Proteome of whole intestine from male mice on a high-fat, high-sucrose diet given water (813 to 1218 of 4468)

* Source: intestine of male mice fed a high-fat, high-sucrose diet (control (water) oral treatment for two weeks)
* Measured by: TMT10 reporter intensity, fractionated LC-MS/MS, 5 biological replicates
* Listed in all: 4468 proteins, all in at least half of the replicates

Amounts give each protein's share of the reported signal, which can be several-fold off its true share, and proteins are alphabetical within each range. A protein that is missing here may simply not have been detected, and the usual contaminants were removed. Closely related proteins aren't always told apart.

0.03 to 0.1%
* Add1 [Q9QYC0]
* Adh5 [P28474]
* Arhgef16 [Q3U5C8]
* Bche [Q03311]
* Ddc [O88533]
* Eif3j2 [Q66JS6]
* Eif3l [Q8QZY1]
* Flii [Q9JJ28]
* Gstp1 [P19157]
* Hcfc1 [Q61191]
* Hnrnpa0 [Q9CX86]
* Impa1 [Q924B0]
* Krt7 [Q9DCV7]
* Pgam1 [Q9DBJ1]
* Pitpna [P53810]
* Ptgr1 [Q91YR9]
* Rmdn3 [Q3UJU9]
* Septin5 [Q9Z2Q6]
* Slc27a2 [O35488]
* Slk [O54988]
* Srp72 [F8VQC1]
* Suclg1 [Q9WUM5]
* Tmod3 [Q9JHJ0]
* Tmpo [Q61033]
* Tppp3 [Q9CRB6]

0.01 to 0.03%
* 2210010C04Rik [Q9CPN9]
* Aamdc [Q8R0P4]
* Abcc2 [Q8VI47]
* Abcf1 [Q6P542]
* Acad9 [Q8JZN5]
* Acads [Q07417]
* Acat2 [G3XA25]
* Acsf2 [Q8VCW8]
* Afdn [E9Q852]
* Agr2 [O88312]
* Agrn [M0QWP1]
* Ahcyl1 [Q80SW1]
* Ahsa1 [Q8BK64]
* Akr1e2 [Q9DCT1]
* Aldh7a1 [Q9DBF1]
* Ang4 [Q3TMQ6]
* Anp32b [Q9EST5]
* Anxa1 [P10107]
* Ap1g1 [P22892]
* Ap1g2 [O88512]
* Apoa2 [P09813]
* Apool [Q78IK4]
* Arf4 [P61750]
* Arfgef1 [G3X9K3]
* Arglu1 [Q3UL36]
* Arpin [Q9D0A3]
* Ass1 [P16460]
* Atp13a1 [Q9EPE9]
* Atp2a3 [B1ATS5]
* Atp5mk [Q78IK2]
* Atp6v1a [P50516]
* Atp6v1e1 [P50518]
* Atxn2l [Q7TQH0]
* Baiap2l1 [Q9DBJ3]
* Basp1 [Q91XV3]
* Bclaf1 [Q8K019]
* Bgn [P28653]
* Bin1 [Q6P1B9]
* Blvrb [Q923D2]
* Btf3 [Q64152]
* Bub3 [A0A140LHA2]
* Bzw1 [A0A087WQS2]
* Ca2 [P00920]
* Cad [E9QAI5]
* Calu [Q6XLQ8]
* Casp1 [P29452]
* Casp6 [O08738]
* Cav1 [H3BKG0]
* Cavin2 [Q63918]
* Cbx1 [P83917]
* Cdc42bpb [Q7TT50]
* Cdc5l [Q6A068]
* Cert1 [Q9EQG9]
* Chd4 [E9QAS5]
* Chmp2a [Q9DB34]
* Chmp5 [Q9D7S9]
* Cisd3 [Z4YKM2]
* Ckap5 [A2AGT5]
* Clca4a [Q6Q473]
* Clu [Q06890]
* Cmas [A0A0R4J0B4]
* Cmbl [Q8R1G2]
* Cnbp [A0A0N4SVS6]
* Cnpy2 [Q9QXT0]
* Coa7 [Q921H9]
* Col18a1 [P39061]
* Col6a2 [Q02788]
* Comt [O88587]
* Coq9 [F6SFF5]
* Coro2a [B1AVH5]
* Cpa1 [Q7TPZ8]
* Cpsf6 [Q6NVF9]
* Crat [H7BX88]
* Cse1l [Q9ERK4]
* Ctsb [P10605]
* Ctsd [P18242]
* Ctsh [P49935]
* Ctsz [Q9WUU7]
* Cul3 [E9Q4T8]
* Cyb5b [Q9CQX2]
* Cyp2b10 [Q9WUD0]
* Dctn3 [Q9Z0Y1]
* Dcxr [Q91X52]
* Ddost [O54734]
* Defa1 [P11477]
* Dglucy [E9QMK9]
* Dhrs11 [Q3U0B3]
* Diaph1 [E9PV41]
* Dlg1 [H7BWY4]
* Dnajc11 [Q5U458]
* Dnpep [Q8BPW9]
* Dpp4 [P28843]
* Drg2 [Q9QXB9]
* Dsc2 [P55292]
* Dynll2 [Q9D0M5]
* Eci2 [Q9WUR2]
* Edf1 [Q9JMG1]
* Efhd2 [Q8C845]
* Efl1 [Q8C0D5]
* Eftud2 [G3UZ34]
* Ehd2 [Q8BH64]
* Ehd4 [Q9EQP2]
* Eif2s2 [Q99L45]
* Eif3g [Q9Z1D1]
* Eif3h [Q91WK2]
* Eif4a3l1 [E9PV04]
* Eif5b [Q05D44]
* Elavl1 [P70372]
* Eml4 [F8WJ93]
* Eno3 [P21550]
* Enpp3 [Q6DYE8]
* Eps8l3 [Q91WL0]
* Erap1 [Q9EQH2]
* Erp29 [P57759]
* Espn [Q9DD12]
* Esyt1 [Q3U7R1]
* Fahd1 [Q8R0F8]
* FAM120A [Q6A0A9]
* Fbl [P35550]
* Fermt2 [Q8CIB5]
* Fkbp2 [P45878]
* Fkbp3 [Q62446]
* Fkbp5 [Q64378]
* Fubp1 [Q3TUE1]
* Galm [Q8K157]
* Gatd3 [Q9D172]
* Gclm [O09172]
* Gfm1 [Q8K0D5]
* Ggt1 [Q60928]
* Gip [P48756]
* Gk [Q64516]
* Glo1 [Q9CPU0]
* Glod5 [Q9D8I3]
* Gls [D3Z7P3]
* Gm20431 [E9PY39]
* Gm43738 [A0A0G2JEA5]
* Gmppa [Q922H4]
* Gmppb [Q8BTZ7]
* Gmps [Q3THK7]
* Gnb2 [E9QKR0]
* Golga4 [Q91VW5]
* Golph3l [H3BJ82]
* Gpa33 [Q9JKA5]
* Gpx4 [O70325]
* Gstm1 [P10649]
* Gstm3 [P19639]
* H1-5 [P43276]
* H2-D1 [P01899]
* Hcls1 [P49710]
* Hk1 [G3UVV4]
* Hmgn2 [Q5XK38]
* Hnrnph1 [Q8C2Q7]
* Hsd17b12 [O70503]
* Hspa1a [Q61696]
* Hspa4l [P48722]
* Htatip2 [Q9Z2G9]
* Idi1 [P58044]
* Ifi27l2b [Q8VC49]
* Igkc [P01837]
* Ilk [O55222]
* Impdh2 [P24547]
* Isoc1 [Q91V64]
* Isyna1 [Q9JHU9]
* Itgb4 [A2A863]
* Ivd [Q9JHI5]
* Jup [Q02257]
* Kif13b [E9Q4K7]
* Ktn1 [A0A087WS23]
* Lama5 [Q61001]
* Larp4 [G3X9Q6]
* Lcmt1 [A0A0U1RNF2]
* Ldb3 [Q9JKS4]
* Ldhb [A0A6I8MX27]
* Lgals3 [P16110]
* Lims1 [E9QP62]
* Lman1 [Q9D0F3]
* Lmod1 [Q8BVA4]
* Lrrfip1 [Q3UZ39]
* Luc7l2 [Q7TNC4]
* Lyz1 [P17897]
* M6pr [P24668]
* Macroh2a1 [Q9QZQ8]
* Macroh2a2 [Q8CCK0]
* Map2k4 [P47809]
* Mapk1 [P63085]
* Marcks [P26645]
* Mars1 [E9QB02]
* Mcm4 [P49717]
* Mcu [Q3UMR5]
* Mep1b [Q61847]
* Mgst1 [Q91VS7]
* Mia3 [Q8BI84]
* Mmut [P16332]
* Mrpl1 [Q99N96]
* Mrpl15 [Q9CPR5]
* Mrps31 [Q61733]
* Msra [Q9D6Y7]
* Mta2 [Q9R190]
* Mthfd1l [Q3V3R1]
* Mtpn [P62774]
* Mtx1 [Q8R5C0]
* Muc13 [P19467]
* Myl11 [P97457]
* Myl12b [Q3THE2]
* Myo5b [G5E8G6]
* Naa15 [G3X8Y3]
* Nadk2 [Q8C5H8]
* Nampt [Q99KQ4]
* Nans [Q99J77]
* Nasp [Q99MD9]
* Nckap1 [P28660]
* Ndufa10 [Q99LC3]
* Ndufa12 [Q7TMF3]
* Ndufa2 [Q9CQ75]
* Ndufa8 [Q9DCJ5]
* Ndufb10 [Q9DCS9]
* Ndufb11 [O09111]
* Ndufb4 [Q9CQC7]
* Ndufb5 [Q9CQH3]
* Ndufc2 [A0A0U1RPJ5]
* Ndufs2 [Q91WD5]
* Ndufs3 [Q9DCT2]
* Ndufs7 [Q9DC70]
* Ndufv2 [Q9D6J6]
* Nfs1 [Q9Z1J3]
* Nhsl3 [A2A7S8]
* Nipsnap1 [O55125]
* Nit1 [Q8VDK1]
* Nop56 [Q9D6Z1]
* Nucks1 [A0A087WRY3]
* Nudt21 [Q9CQF3]
* Numb [Q9QZS3]
* Nup153 [E9Q3G8]
* Ociad1 [A0A0J9YUB6]
* Ola1 [Q9CZ30]
* Oxct1 [Q9D0K2]
* Pak2 [Q8CIN4]
* Pcx [G5E8R3]
* Pcyt2 [Q922E4]
* Pdap1 [Q3UHX2]
* Pdhb [Q9D051]
* Pdhx [Q8BKZ9]
* Pdlim1 [O70400]
* Pdxdc1 [A0A0R4J034]
* Pebp1 [P70296]
* Pfas [Q5SUR0]
* Pgp [Q8CHP8]
* Pgrmc2 [Q80UU9]
* Phgdh [Q61753]
* Picalm [Q7M6Y3]
* Pitrm1 [Q8K411]
* Pkp2 [Q9CQ73]
* Pkp3 [Q9QY23]
* Plekha7 [A0A0U1RPA0]
* Plin4 [A0A571BEC9]
* Pmm2 [Q9Z2M7]
* Pnliprp1 [Q5BKQ4]
* Pnn [Q3TUQ5]
* Pnp2 [Q9D8C9]
* Pnpt1 [Q8K1R3]
* Ppm1a [P49443]
* Ppp1r1b [Q60829]
* Prdx5 [P99029]
* Prelp [Q9JK53]
* Prkar2a [Q8K1M3]
* Prkca [Q4VA93]
* Prpf19 [Q99KP6]
* Prpf6 [Q91YR7]
* Prxl2a [Q9CYH2]
* Prxl2b [Q9DB60]
* Psmb10 [O35955]
* Psmb2 [Q9R1P3]
* Psmb7 [P70195]
* Psmb8 [P28063]
* Psmc3 [O88685]
* Psmc5 [P62196]
* Psmd1 [Q3TXS7]
* Psmd12 [Q9D8W5]
* Psme2 [P97372]
* Ptges3 [D3Z7C6]
* Ptgr2 [Q8VDQ1]
* Qdpr [Q8BVI4]
* Rangap1 [P46061]
* Rbm17 [Q8JZX4]
* Rbm25 [B2RY56]
* Rbm47 [Q91WT8]
* Rdh7 [O88451]
* Rhoa [Q9QUI0]
* Rhog [P84096]
* Rnase1 [Q8C6G3]
* Rnf213 [A0A171EBL2]
* Rpl14 [Q9CR57]
* Rpl15 [Q9CZM2]
* Rpl18 [A0A1B0GQU8]
* Rpl18a [P62717]
* Rpl22 [P67984]
* Rpl27 [P61358]
* Rpl32 [P62911]
* Rpl37a [P61514]
* Rpl38 [Q9JJI8]
* Rpl9 [A0A0G2JES3]
* Rprd1b [A0A0R4J195]
* Rps14 [P62264]
* Rps17 [P63276]
* Rps24 [P62849]
* Rps27 [Q6ZWU9]
* Rpsa [P14206]
* RTRAF [Q9CQE8]
* S100a10 [P08207]
* S100a11 [P50543]
* S100a6 [P14069]
* Safb [D3YXK2]
* Sars [Q8C483]
* Sec14l2 [Q99J08]
* Sec16a [E9QAT4]
* Selenbp2 [Q63836]
* Serpina3k [A0A0R4J0I1]
* Serpinb6a [F8WIV2]
* Sf3a1 [Q8K4Z5]
* Sh3bgrl3 [Q91VW3]
* Shmt1 [G3UZ26]
* Skp1 [Q9WTX5]
* Slc12a2 [E9QM38]
* Slc25a15 [Q9WVD5]
* Slc25a20 [Q9Z2Z6]
* Slc5a1 [Q9QXI6]
* Smarca5 [Q91ZW3]
* Smarcc2 [Q3UID0]
* Smc3 [Q9CW03]
* Smtn [D3Z3Q3]
* Snrpb2 [Q9CQI7]
* Snu13 [Q9D0T1]
* Snx5 [Q9D8U8]
* Snx9 [Q91VH2]
* Sorbs1 [E9QNA7]
* Spcs2 [Q9CYN2]
* Srrm2 [Q8BTI8]
* Ssr3 [Q9DCF9]
* Stk24 [Q99KH8]
* Strn [O55106]
* Supt16 [G3X956]
* Supt5h [O55201]
* Tardbp [Q921F2]
* Tbca [A0A1Y7VJ48]
* Tcea1 [P10711]
* Tes [Q3ULB1]
* Tgfbi [Q3UXJ2]
* Thop1 [A0A0R4IZY0]
* Timm44 [O35857]
* Tln2 [A0A1L1SQ51]
* Tmco1 [A0A0A6YVS2]
* Tmed4 [Q8R1V4]
* Tnc [Q80YX1]
* Tra2b [F8WJG3]
* Treh [Q9JLT2]
* Trim31 [Q8R0K2]
* Tuba1c [P68373]
* Twf1 [Q91YR1]
* Txndc5 [E9PXX7]
* U2af2 [P26369]
* Uap1l1 [Q3TW96]
* Uba2 [Q9Z1F9]
* Ubap2l [Q80X50]
* Ube2l3 [P68037]
* Ube2m [P61082]
* Ube2n [P61089]
* Ubfd1 [Q78JW9]
* Ubr4 [A2AN08]
* Ufd1 [P70362]
* Ugt2a3 [Q8BWQ1]
* Upp1 [P52624]
* Usp10 [P52479]
* Usp7 [E9PXY8]
* Utrn [E9Q6R7]
* Wasf2 [Q8BH43]
* Yes1 [Q04736]
* Ykt6 [Q9CQW1]
* Ywhah [P68510]
* Zc3hav1 [Q3UPF5]
* Zg16 [Q8K0C5]
* Zyx [Q62523]